== Chd9 Chromodomain helicase DNA binding protein 9, Rattus norvegicus ==

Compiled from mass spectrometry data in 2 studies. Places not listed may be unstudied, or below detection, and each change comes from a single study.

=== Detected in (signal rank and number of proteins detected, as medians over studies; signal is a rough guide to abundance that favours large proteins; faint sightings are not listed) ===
• INS-1E cells | no. 6000 of 10000 (1 study)

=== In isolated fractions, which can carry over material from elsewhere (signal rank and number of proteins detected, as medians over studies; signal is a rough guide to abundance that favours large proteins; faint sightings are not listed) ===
• INS-1E cells, nucleus | no. 2400 of 9300 (1 study)

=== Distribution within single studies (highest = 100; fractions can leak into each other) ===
• fractions of INS-1E cells: nucleus 100, membranes 27, whole 16

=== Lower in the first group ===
• 7-day myotubes vs undifferentiated myoblasts, in membrane-enriched fraction of rat L6 myoblast cell line differentiated into myotubes: 1.3-fold (n=3)

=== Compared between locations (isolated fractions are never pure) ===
• nucleus vs total lysate, in Rattus norvegicus INS-1E cells: 6-fold higher (n=3)